== RNT1 (Ribonuclease 3) in Saccharomyces cerevisiae ==

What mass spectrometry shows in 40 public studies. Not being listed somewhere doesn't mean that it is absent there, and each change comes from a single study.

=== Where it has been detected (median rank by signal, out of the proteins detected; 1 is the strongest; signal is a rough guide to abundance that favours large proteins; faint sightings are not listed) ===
• cultured cells	#2000 of 3800 (33 studies, middle half 1700 to 2400)

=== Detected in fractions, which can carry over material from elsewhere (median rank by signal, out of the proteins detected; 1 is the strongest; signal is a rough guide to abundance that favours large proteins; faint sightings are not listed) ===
• cultured cells, chromatin	#930 of 4300 (2 studies, 860 to 1000)
• cultured cells, 12,000 g pellet	#1000 of 3600 (1 study)
• cultured cells, 24,000 g pellet	#1000 of 3400 (1 study)
• cultured cells, 6,000 g pellet	#1200 of 4000 (1 study)

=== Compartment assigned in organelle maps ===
• nucleus	yeast cells

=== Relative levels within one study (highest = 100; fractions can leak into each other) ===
• fractions of cultured cells: whole 100, crude membranes 98, carbonate-washed membranes 41, ER membranes, Rtn1 immunoisolation 33
• fractions of cultured cells: 6,000 g pellet 100, 12,000 g pellet 93, 24,000 g pellet 84, 78,000 g pellet 72, down to cytosol 11

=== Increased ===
• 2 h recovery vs YPE growth, wild type, in Saccharomyces cerevisiae cells: 1.9x (n=3)
• FAS2 promoter and 5' UTR swap vs wild type, in baker's yeast cells: 2.1x (n=4)

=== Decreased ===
• tunicamycin (4 h) vs untreated, in wild-type Saccharomyces cerevisiae cells grown in SCD medium: 3.1x (n=4)
• tunicamycin (4 h) vs untreated, in rpn4 deletion cells, in wild-type Saccharomyces cerevisiae cells grown in SCD medium: 5.9x (n=4)
• nitrogen limitation (C/N 30) vs carbon limitation, in Saccharomyces cerevisiae chemostat cultures at dilution rate 0.2 per hour: 2.5x (n=2)
• nitrogen limitation (C/N 50) vs carbon limitation, in Saccharomyces cerevisiae chemostat cultures at dilution rate 0.2 per hour: 2.9x (n=2)
• nitrogen limitation (C/N 115) vs carbon limitation, in Saccharomyces cerevisiae chemostat cultures at dilution rate 0.2 per hour: 3.6x (n=2)
• desiccated and rehydrated soluble fraction vs total lysate, in clarified lysate of Saccharomyces cerevisiae BY4742 cells from log-phase culture: 1.5x (n=3)
• ethanol vs glucose as carbon source, wild type, in Saccharomyces cerevisiae cells: quantified only in WT glucose (n=4)

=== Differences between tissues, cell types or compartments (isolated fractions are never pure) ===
• Elo3-isolated ER membranes vs whole cell lysate, in Saccharomyces cerevisiae cells expressing Elo3 bait grown in SCD complete medium: 1.5x lower (n=3)
• Rtn1-isolated ER membranes vs whole cell lysate, in Saccharomyces cerevisiae cells expressing Rtn1 bait grown in SCD complete medium: 1.4x lower (n=3)

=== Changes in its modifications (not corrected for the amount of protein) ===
• S453 phosphorylation (Q02555): nitrogen starvation vs exponential growth, wild type, in Saccharomyces cerevisiae wild-type cells grown in synthetic dextrose complete medium: 2.4x lower (n=6)
• S459 phosphorylation (Q02555): nitrogen starvation vs exponential growth, wild type, in Saccharomyces cerevisiae wild-type cells grown in synthetic dextrose complete medium: 2.7x higher (n=6)
• S468 phosphorylation (Q02555): nitrogen starvation vs exponential growth, wild type, in Saccharomyces cerevisiae wild-type cells grown in synthetic dextrose complete medium: 2.3x lower (n=6)